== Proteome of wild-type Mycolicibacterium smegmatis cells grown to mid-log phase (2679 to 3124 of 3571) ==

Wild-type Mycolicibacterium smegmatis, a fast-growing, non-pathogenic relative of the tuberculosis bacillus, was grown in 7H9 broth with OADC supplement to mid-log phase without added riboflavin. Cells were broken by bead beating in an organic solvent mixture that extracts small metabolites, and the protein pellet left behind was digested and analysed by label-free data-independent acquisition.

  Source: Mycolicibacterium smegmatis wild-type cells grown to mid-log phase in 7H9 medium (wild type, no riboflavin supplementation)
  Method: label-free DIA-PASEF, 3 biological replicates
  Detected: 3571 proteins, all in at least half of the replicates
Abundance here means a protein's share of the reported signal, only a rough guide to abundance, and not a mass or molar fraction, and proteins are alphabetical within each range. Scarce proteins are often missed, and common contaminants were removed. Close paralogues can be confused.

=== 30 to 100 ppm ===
acyP (Acylphosphatase); bioD (ATP-dependent dethiobiotin synthetase BioD); gap (Peptidoglycolipid exporter Gap); ipdE2 (Acyl-CoA dehydrogenase IpdE2); lerI (L-erythrulose-1-phosphate isomerase); lfrR (HTH-type transcriptional repressor LfrR); lon (ATP-dependent protease La); mfpA (Pentapeptide repeat protein MfpA); miaA (tRNA dimethylallyltransferase); mimA (Propane 2-monooxygenase, hydroxylase component large subunit); mimD (Propane 2-monooxygenase, effector component); moaE (molybdopterin converting factor, subunit 2); mscL (large conductance mechanosensitive channel protein); MSMEG_0015 (ferric enterobactin transport ATP-binding protein FepC).
MSMEG_0096 (peroxisomal hydratase-dehydrogenase-epimerase); MSMEG_0107 (cell envelope-related function transcriptional attenuator common domain); MSMEG_0124 (transcriptional regulator, GntR family protein); MSMEG_0134 (virulence factor Mce family protein); MSMEG_0188 (MarR-family protein transcriptional regulator); MSMEG_0208 (Ribonuclease); MSMEG_0230 (CopY family transcriptional regulator); MSMEG_0231 (Thiamine-binding protein domain-containing protein); MSMEG_0235 (probable conserved membrane protein); MSMEG_0244 (two component response transcriptional regulatory protein prra); MSMEG_0251 (NYN domain-containing protein); MSMEG_0262 (Formyl-CoA transferase); MSMEG_0263 (amidohydrolase 3); MSMEG_0285 (transcriptional regulator TetR family protein).
MSMEG_0343 (TetR-family protein transcriptional regulator); MSMEG_0410 (MmpL protein); MSMEG_0414 (oxidoreductase, 2OG-Fe(II) oxygenase family protein); MSMEG_0432 (uroporphyrinogen-III synthetase); MSMEG_0448 (transcriptional regulator, MarR family protein); MSMEG_0465 (transcriptional regulator, TetR family protein); MSMEG_0532 (transcriptional regulator, TetR family protein); MSMEG_0544 (transcriptional regulator); MSMEG_0548 (chromosome replication initiation inhibitor protein); MSMEG_0597 (DNA ligase D polymerase domain-containing protein); MSMEG_0608 (glyoxalase family protein); MSMEG_0636 (SnoaL-like domain-containing protein); MSMEG_0655 (glucose 1-dehydrogenase, putative); MSMEG_0657 (Rieske 2Fe-2S domain protein).
MSMEG_0685 (oxidoreductase, molybdopterin-binding subunit); MSMEG_0708 (transcriptional regulator, LysR family protein); MSMEG_0746 (carbon-monoxide dehydrogenase, large subunit); MSMEG_0807 (leupeptin-inactivating enzyme 1); MSMEG_0874 (transcriptional regulator, GntR family protein); MSMEG_0883 (amidohydrolase family protein); MSMEG_0932 (ROK family protein); MSMEG_0941 (AP endonuclease, family protein 2); MSMEG_0980 (signal transduction histidine kinase); MSMEG_0993 (histidine kinase); MSMEG_1070 (3-oxoacyl-[acyl-carrier-protein] reductase); MSMEG_1074 (polysaccharide deacetylase); MSMEG_1080 (large subunit of N,N-dimethylformamidase); MSMEG_1084 (peptide/opine/nickel uptake family protein ABC transporter, periplasmic substrate-binding protein, putative).
MSMEG_1089 (Uncharacterized protein); MSMEG_1107 (isonitrile hydratase, putative); MSMEG_1117 (transcriptional regulator); MSMEG_1120 (nitrilase/cyanide hydratase and apolipoprotein N-acyltransferase); MSMEG_1282 (Hypothetical cytosolic protein); MSMEG_1286 (sulfatase family protein); MSMEG_1289 (HTH cro/C1-type domain-containing protein); MSMEG_1292 (FAD binding domain in molybdopterin dehydrogenase protein); MSMEG_1319 (Asp/Glu racemase); MSMEG_1335 (transcriptional regulator, BadM/Rrf2 family protein); MSMEG_1375 (tagatose-1,6-bisphosphate aldolase GatY); MSMEG_1376 (putative xylulose kinase); MSMEG_1380 (transcriptional regulator); MSMEG_1395 (lipoprotein, putative).
MSMEG_1415 (AsnC-family protein transcriptional regulator); MSMEG_1432 (acetylcholinesterase); MSMEG_1480 (Putative S-adenosyl-L-methionine-dependent methyltransferase MSMEG_1480/MSMEI_1444); MSMEG_1482 (Putative S-adenosyl-L-methionine-dependent methyltransferase MSMEG_1482/MSMEI_1446); MSMEG_1499 (Oxygenase); MSMEG_1501 (methyltransferase, putative, family protein); MSMEG_1542 (transcriptional regulator); MSMEG_1548 (propanediol utilization: dehydratase, medium subunit); MSMEG_1570 (carboxylesterase); MSMEG_1577 (tRNA threonylcarbamoyladenosine biosynthesis protein TsaE); MSMEG_1617 (Kumamolisin); MSMEG_1692 (ECF-family protein RNA polymerase sigma factor); MSMEG_1708 (ribose operon repressor, putative); MSMEG_1738 (probable conserved transmembrane protein).
MSMEG_1741 (TetR-family protein transcriptional regulator); MSMEG_1745 (transcriptional regulator); MSMEG_1794 (dehydrogenase); MSMEG_1806 (MobA-like NTP transferase domain-containing protein); MSMEG_1842 (transcriptional regulator, TetR family protein); MSMEG_1855 (tetratricopeptide repeat protein, putative); MSMEG_1869 (Uncharacterized protein); MSMEG_1891 (Abasic site processing protein); MSMEG_1892 (Transferase); MSMEG_1902 (transcriptional regulator); MSMEG_1903 (caib/baif family protein); MSMEG_2064 (two-component system response regulator); MSMEG_2074 (AB hydrolase-1 domain-containing protein); MSMEG_2127 (Uroporphyrin-III C-methyltransferase).
MSMEG_2190 (acyl-CoA dehydrogenase domain protein); MSMEG_2195 (transcriptional regulator, TetR family protein); MSMEG_2209 (transcriptional regulator, GntR family protein); MSMEG_2224 (acetyl-CoA C-acyltransferase); MSMEG_2396 (Uncharacterized protein); MSMEG_2402 (dihydroxyacetone kinase); MSMEG_2421 (OsmC-like protein); MSMEG_2431 (amidohydrolase 3); MSMEG_2470 (acyl-CoA thioesterase); MSMEG_2472 (AsnC-family protein transcriptional regulator); MSMEG_2497 (amidase family protein); MSMEG_2600 (regulatory protein); MSMEG_2619 (efflux protein); MSMEG_2620 (Glyoxalase-like domain-containing protein).
MSMEG_2632 (SAM-dependent methyltransferase); MSMEG_2634 (SsuA/THI5-like domain-containing protein); MSMEG_2652 (iron repressor protein); MSMEG_2719 (hydrogen:quinone oxidoreductase); MSMEG_2754 (DUF3039 domain-containing protein); MSMEG_2767 (Uncharacterized protein); MSMEG_2779 (DUF3000 domain-containing protein); MSMEG_2792 (Clp amino terminal domain protein); MSMEG_2799 (phospho-2-dehydro-3-deoxyheptonate aldolase); MSMEG_2868 (transcriptional regulator, PadR family protein); MSMEG_2896 (Luciferase-like domain-containing protein); MSMEG_2914 (L-idonate 5-dehydrogenase); MSMEG_2928 (Uncharacterized protein); MSMEG_2942 (glyoxalase/bleomycin resistance protein/dioxygenase superfamily protein).
MSMEG_3002 (para-nitrobenzyl esterase); MSMEG_3006 (Fe-dependent alcohol dehydrogenase); MSMEG_3012 (acetyl-CoA acetyltransferases); MSMEG_3020 (DUF3097 domain-containing protein); MSMEG_3083 (nucleoside-diphosphate sugar epimerase); MSMEG_3108 (ABC transporter, ATPase subunit); MSMEG_3114 (Photosystem I assembly BtpA); MSMEG_3191 (2'-5' RNA ligase family protein); MSMEG_3260 (LysR-family protein transcriptional regulator); MSMEG_3325 (Uncharacterized protein); MSMEG_3326 (Putative glutamate--cysteine ligase 2-2); MSMEG_3336 (Hydrolase); MSMEG_3423 (probable IclR family protein regulator); MSMEG_3424 (transcriptional regulator, MerR family protein).
MSMEG_3468 (AMP-binding enzyme); MSMEG_3480 (streptomycin 6-kinase (Streptidine kinase) (Streptomycin6-phosphotransferase) (APH(6))); MSMEG_3483 (mosc domain protein); MSMEG_3492 (phosphodiesterase); MSMEG_3581 (FabG protein); MSMEG_3592 (Secreted protein); MSMEG_3606 (transcriptional regulator); MSMEG_3622 (Urease accessory protein UreD); MSMEG_3649 (DUF881 domain-containing protein); MSMEG_3660 (Nitroreductase family deazaflavin-dependent oxidoreductase); MSMEG_3685 (Transmembrane protein); MSMEG_3731 (dipeptidase 2); MSMEG_3733 (Glutathione peroxidase); MSMEG_3759 (3-methyladenine DNA glycosylase).
MSMEG_3765 (transcriptional regulator); MSMEG_3787 (D-aminoacylase); MSMEG_3801 (CHAT domain-containing protein); MSMEG_3803 (lipoprotein LpqH); MSMEG_3847 (copper methylamine oxidase); MSMEG_3862 (FxsA cytoplasmic membrane protein); MSMEG_3929 ([NiFe] hydrogenase, delta subunit, putative); MSMEG_3930 ([NiFe] hydrogenase, gamma subunit, putative); MSMEG_3941 (GAF family protein); MSMEG_3975 (regulatory protein, putative); MSMEG_4008 (oxidoreductase, 2OG-Fe(II) oxygenase family protein); MSMEG_4029 (Zinc finger CGNR domain-containing protein); MSMEG_4038 (vanillin dehydrogenase); MSMEG_4117 (2-deoxy-D-gluconate 3-dehydrogenase).
MSMEG_4123 (3-hydroxyisobutyrate dehydrogenase); MSMEG_4140 (GntR-family protein transcriptional regulator); MSMEG_4208 (integral membrane protein); MSMEG_4280 (short chain dehydrogenase); MSMEG_4304 (regulatory protein); MSMEG_4316 (methylated-DNA--protein-cysteine methyltransferase); MSMEG_4334 (Flavoprotein); MSMEG_4455 (beta-lactamase); MSMEG_4487 (ferric uptake regulation protein); MSMEG_4540 (acetyltransferase, gnat family protein); MSMEG_4583 (ATPase associated with various cellular activities); MSMEG_4586 (ABC nitrate/sulfonate/bicarbonate family protein transporter, periplasmic ligand binding protein); MSMEG_4619 (putative cytochrome P450 126); MSMEG_4648 (DNA-binding protein).
MSMEG_4651 (AP endonuclease, family protein 2); MSMEG_4661 (sugar kinase, ribokinase family protein); MSMEG_4685 (oxidoreductase); MSMEG_4735 (Glycosyltransferase family 2 protein); MSMEG_4893 (Putative neutral zinc metallopeptidase); MSMEG_4898 (Lipoprotein LprD); MSMEG_4968 (two-component system sensor kinase); MSMEG_4969 (two-component system response regulator); MSMEG_5014 (copper-translocating P-type ATPase); MSMEG_5020 (acetoin(diacetyl) reductase); MSMEG_5028 (HIT family protein); MSMEG_5043 (LprE protein); MSMEG_5044 (ATPase); MSMEG_5109 (Metallo-beta-lactamase domain-containing protein).
MSMEG_5148 (CTP pyrophosphohydrolase); MSMEG_5178 (integral membrane protein); MSMEG_5189 (oxidoreductase); MSMEG_5218 (Ester cyclase); MSMEG_5233 (RmlD substrate binding domain superfamily protein); MSMEG_5315 (gp35 protein); MSMEG_5335 (Formamidase); MSMEG_5338 (regulatory protein, MarR); MSMEG_5345 (glycosyl hydrolases family protein 16); MSMEG_5352 (N-acetyltransferase domain-containing protein); MSMEG_5376 (Peptidase); MSMEG_5400 (dehydrogenase); MSMEG_5457 (shikimate 5-dehydrogenase); MSMEG_5520 (Luciferase-like domain-containing protein).
MSMEG_5549 (DUF4873 domain-containing protein); MSMEG_5609 (carotenoid oxygenase); MSMEG_5615 (DUF985 domain-containing protein); MSMEG_5645 (ABC transporter domain-containing protein); MSMEG_5659 (ABC transporter, ATP-binding protein); MSMEG_5673 (transcriptional regulator); MSMEG_5708 (DUF2510 domain-containing protein); MSMEG_5712 (LysR-family protein transcriptional regulator); MSMEG_5739 (putative long-chain fatty-acid--CoA ligase); MSMEG_5827 (glyoxalase family protein); MSMEG_5829 (Dyp-type peroxidase); MSMEG_5838 (TetR-family protein transcriptional regulator); MSMEG_5842 (Transmembrane protein); MSMEG_5846 (NikQ protein).
MSMEG_5886 (enoyl-CoA hydratase); MSMEG_5924 (Lipoprotein LpqN); MSMEG_5932 (DUF1214 domain-containing protein); MSMEG_5964 (glycosyl transferase, group 1, putative); MSMEG_5998 (Deazaflavin-dependent nitroreductase family protein); MSMEG_6040 (Secreted protein); MSMEG_6062 (Fe uptake system permease); MSMEG_6086 (antibiotic biosynthesis monooxygenase domain protein); MSMEG_6106 (epoxide hydrolase); MSMEG_6138 (metallopeptidase); MSMEG_6185 (NTP pyrophosphohydrolase); MSMEG_6190 (metallo-beta-lactamase family protein); MSMEG_6192 (DUF4177 domain-containing protein); MSMEG_6196 (gaba permease).
MSMEG_6209 (Uncharacterized protein); MSMEG_6224 (Retinal pigment epithelial membrane protein); MSMEG_6228 (Uncharacterized protein); MSMEG_6243 (response regulator receiver domain protein); MSMEG_6253 (fur family protein transcriptional regulator); MSMEG_6261 (glutamine amidotransferase, class II); MSMEG_6266 (thiocyanate hydrolase beta subunit); MSMEG_6338 (phosphoglycerate mutase family protein, putative); MSMEG_6464 (Thioesterase domain-containing protein); MSMEG_6488 (Cupin domain protein); MSMEG_6526 (pyridoxamine 5'-phosphate oxidase family protein); MSMEG_6532 (transcriptional regulatory protein); MSMEG_6541 (anti-sigma factor antagonist); MSMEG_6548 (Rieske iron-sulfur protein).
MSMEG_6574 (Peroxynitrite isomerase 1); MSMEG_6591 (aminotransferase, class V family protein); MSMEG_6614 (integral membrane protein); MSMEG_6630 (Uncharacterized protein MSMEG_6630); MSMEG_6643 (DNA-binding protein); MSMEG_6649 (Methylenetetrahydrofolate reductase); MSMEG_6658 (alpha/beta hydrolase fold); MSMEG_6660 (permease, cytosine/purines, uracil, thiamine, allantoin family protein); MSMEG_6689 (CAIB/BAIF family protein); MSMEG_6738 (probable transcriptional regulator YdhC); MSMEG_6743 (lactoylglutathione lyase); MSMEG_6752 (endoglucanase A); MSMEG_6790 (AP endonuclease, family protein 2); MSMEG_6859 (oxidoreductase).
MSMEG_6862 (putative transcription regulator); MSMEG_6874 (aldehyde dehydrogenase); MSMEG_6877 (branched-chain amino acid transport system ATP-binding protein); MSMEG_6923 (TIGR03084 family protein); mutT4 (MutT/nudix family protein); nadD (Probable nicotinate-nucleotide adenylyltransferase); narH (nitrate reductase, beta subunit); nuoD (NADH-quinone oxidoreductase subunit D); nuoF (NADH-quinone oxidoreductase, F subunit); nusB (Transcription antitermination protein NusB); octT (Diglucosylglycerate octanoyltransferase); panE (2-dehydropantoate 2-reductase); prpB (methylisocitrate lyase); rip1 (Zinc metalloprotease Rip1).
rmlC (dTDP-4-dehydrorhamnose 3,5-epimerase); rsmG (Ribosomal RNA small subunit methyltransferase G); sepF (Cell division protein SepF); smpB (SsrA-binding protein); vgb (Virginiamycin B lyase); xerD (tyrosine recombinase XerD); yajC (preprotein translocase, YajC subunit).

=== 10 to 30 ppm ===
bioF (8-amino-7-oxononanoate synthase); ccsB (cytochrome c-type biogenesis protein CcsB); cobF (precorrin-6A synthase (deacetylating)); cobU (Cobinamide kinase / cobinamide phosphate guanyltransferase); dinB (DNA polymerase IV); eccD1 (probable conserved transmembrane protein); echA19 (Enoyl-CoA hydratase EchA19); glnT (glutamine synthetase, type III); hydA (dihydropyrimidinase); ipdE1 (Acyl-CoA dehydrogenase IpdE1); irtA (Mycobactin import ATP-binding/permease protein IrtA); ispF (2C-methyl-D-erythritol 2,4-cyclodiphosphate synthase); ligD (Multifunctional non-homologous end joining protein LigD).
mbtM (Medium/long-chain-fatty-acid--[acyl-carrier-protein] ligase MbtM); MSMEG_0064 (ppe family protein); MSMEG_0100 (phosphotyrosine protein phosphatase ptpb); MSMEG_0104 (transcriptional regulator, LysR family protein); MSMEG_0111 (putative magnesium transport protein); MSMEG_0113 (taurine transport system permease protein TauC); MSMEG_0118 (Zinc finger CGNR domain-containing protein); MSMEG_0132 (ABC transporter permease); MSMEG_0142 (Mammalian cell entry protein); MSMEG_0143 (probable conserved mce associated membrane protein); MSMEG_0207 (MarR-family protein transcriptional regulator); MSMEG_0236 (putative conserved transmembrane protein); MSMEG_0259 (enoyl-CoA hydratase/isomerase).
MSMEG_0302 (peptidase, S9A/B/C families); MSMEG_0306 (arylamine N-acetyltransferase); MSMEG_0417 (succinate dehydrogenase); MSMEG_0509 (transcriptional regulatory protein); MSMEG_0576 (MmpL4 protein); MSMEG_0614 (Putative S-adenosyl-L-methionine-dependent methyltransferase MSMEG_0614/MSMEI_0598); MSMEG_0818 (transporter, major facilitator family protein); MSMEG_0962 (TetR-family protein transcriptional regulator); MSMEG_1016 (secreted protein); MSMEG_1184 (serine esterase, cutinase family protein); MSMEG_1248 (Uncharacterized protein); MSMEG_1390 (enoyl-CoA hydratase); MSMEG_1561 (LysR-family protein trancsriptional regulator).
MSMEG_1661 (D-alanyl-D-alanine carboxypeptidase); MSMEG_1884 (Uncharacterized protein); MSMEG_1921 (SEC-C motif domain protein); MSMEG_1932 (MmpS3 protein); MSMEG_1943 (ATP-dependent DNA helicase); MSMEG_1998 (hydrolase, alpha/beta fold family protein); MSMEG_2046 (GlcNAc-PI de-N-acetylase family protein); MSMEG_2155 (trans-2-enoyl-CoA reductase); MSMEG_2156 (NmrA-like domain-containing protein); MSMEG_2179 (transcriptional regulatory protein); MSMEG_2246 (Mycothiol-dependent maleylpyruvate isomerase metal-binding domain-containing protein); MSMEG_2260 (putative transcriptional regulator); MSMEG_2350 (Probable S-adenosylmethionine-dependent methyltransferase MSMEG_2350/MSMEI_2290).
MSMEG_2370 (DoxX subfamily protein, putative); MSMEG_2428 (DNA-binding protein); MSMEG_2447 (regulatory protein); MSMEG_2536 (3-oxoacyl-[acyl-carrier-protein] reductase); MSMEG_2538 (MarR-family protein transcriptional regulator); MSMEG_2554 (phosphotransferase enzyme family protein); MSMEG_2571 (cupin 2, conserved barrel); MSMEG_2636 (regulatory protein, LacI); MSMEG_2686 (Transmembrane protein); MSMEG_2797 (LysR-family protein transcriptional regulator); MSMEG_2879 (acyl-CoA dehydrogenase); MSMEG_2881 (aldehyde dehydrogenase); MSMEG_2895 (short chain oxidoreductase).
MSMEG_2897 (CASTOR ACT domain-containing protein); MSMEG_2971 (regulatory protein); MSMEG_2998 (DinB-like domain-containing protein); MSMEG_3094 (oxidoreductase, zinc-binding dehydrogenase family protein); MSMEG_3244 (Uncharacterized protein); MSMEG_3248 (ABC transporter branched chain amino acid transport permease); MSMEG_3267 (Transporter); MSMEG_3286 (methyltransferase); MSMEG_3304 (succinate semialdehyde dehydrogenase); MSMEG_3355 (NmrA-like domain-containing protein); MSMEG_3397 (acetylornithine deacetylase); MSMEG_3406 (putative transcriptional regulator, TetR family protein); MSMEG_3408 (Zinc finger CGNR domain-containing protein).
MSMEG_3425 (TetR-family protein transcriptional regulator); MSMEG_3451 (short-chain dehydrogenase/reductase); MSMEG_3459 (Transmembrane protein); MSMEG_3493 (putative secreted protein); MSMEG_3536 (sugar transport protein); MSMEG_3538 (cyclopropane-fatty-acyl-phospholipid synthase 1); MSMEG_3551 (linalool 8-monooxygenase); MSMEG_3575 (cytidine/deoxycytidylate deaminase, zinc-binding region); MSMEG_3715 (linear gramicidin synthetase subunit C); MSMEG_3741 (transcriptional regulator); MSMEG_3783 (acyl-CoA dehydrogenase); MSMEG_3784 (transcriptional regulator, IclR family protein); MSMEG_3850 (alkanesulfonate monooxygenase family protein).
MSMEG_3852 (aliphatic sulfonate binding protein); MSMEG_3893 (Uncharacterized protein); MSMEG_3903 (Low molecular weight antigen MTB12); MSMEG_3978 (beta-lactamase); MSMEG_4007 (oxidoreductase, 2OG-Fe(II) oxygenase family protein); MSMEG_4044 (GAF domain protein); MSMEG_4087 (major facilitator superfamily protein); MSMEG_4113 (acyl-CoA dehydrogenase); MSMEG_4118 (acyl-CoA dehydrogenase); MSMEG_4128 (Methyltransferase type 12 domain-containing protein); MSMEG_4245 (3'-5' exoribonuclease); MSMEG_4339 (tetratricopeptide repeat family protein); MSMEG_4344 (putative monooxygenase).
MSMEG_4351 (putative oxidoreductase YjgI); MSMEG_4431 (putative regulatory protein); MSMEG_4477 (hydrolase, alpha/beta hydrolase fold family protein); MSMEG_4511 (linear gramicidin synthetase subunit B); MSMEG_4653 (AP endonuclease, family protein 2 superfamily protein); MSMEG_4718 (transcriptional regulator, TetR family protein); MSMEG_4729 (Fatty acyl-AMP ligase FadD28 and polyketide synthase); MSMEG_4731 (acyl-CoA synthase); MSMEG_4740 (Glycosyltransferase family protein 28); MSMEG_4828 (alcohol dehydrogenase, zinc-binding); MSMEG_4907 (Mov34/MPN/PAD-1 family protein); MSMEG_4924 (adenylate cyclase, family protein 3); MSMEG_4995 (oligopeptide transport system permease protein AppB).
MSMEG_5004 (DNA repair exonuclease); MSMEG_5008 (ABC transporter, ATP-binding protein); MSMEG_5091 (Uncharacterized protein); MSMEG_5105 (DUF4440 domain-containing protein); MSMEG_5125 (YceI like family protein); MSMEG_5159 (DNA-binding response regulator, putative); MSMEG_5210 (Hydrolase); MSMEG_5372 (sensor protein KdpD); MSMEG_5395 (sensor protein KdpD); MSMEG_5405 (transcriptional regulator, ArsR family protein); MSMEG_5479 (type I antifreeze protein); MSMEG_5509 (Metallo-beta-lactamase domain-containing protein); MSMEG_5563 (AraC-family protein transcriptional regulator).
MSMEG_5594 (ferredoxin-dependent glutamate synthase); MSMEG_5597 (transcriptional regulator, TetR family protein); MSMEG_5637 (penicillin-binding protein 4); MSMEG_5762 (zinc-binding oxidoreductase); MSMEG_5802 (oxidoreductase, short chain dehydrogenase/reductase family protein); MSMEG_5907 (acyl-CoA dehydrogenase); MSMEG_5922 (lipid-transfer protein); MSMEG_5930 (Sulfotransferase); MSMEG_5933 (ArsR family transcriptional regulator); MSMEG_5971 (Methyltransferase type 11); MSMEG_6015 (putative acyl-CoA dehydrogenase); MSMEG_6085 (hydrolase, alpha/beta hydrolase fold family protein); MSMEG_6087 (beta-lactamase).
MSMEG_6217 (integral membrane protein); MSMEG_6263 (glutamate synthase family protein); MSMEG_6339 (metallo-beta-lactamase family protein); MSMEG_6368 (DNA-binding protein); MSMEG_6438 (Histone-like protein Hns); MSMEG_6445 (PHP domain protein); MSMEG_6480 (putative transcriptional regulatory protein); MSMEG_6484 (glycosyl transferase); MSMEG_6500 (Transmembrane protein); MSMEG_6603 (NADH:flavin oxidoreductase/nadh oxidase); MSMEG_6691 (glutamine amidotransferase); MSMEG_6814 (helix-turn-helix, Fis-type); MSMEG_6852 (putative carboxylesterase/lipase).
rbsR (ribose operon repressor); resD (DNA-binding response regulator ResD); rpoZ (DNA-directed RNA polymerase subunit omega).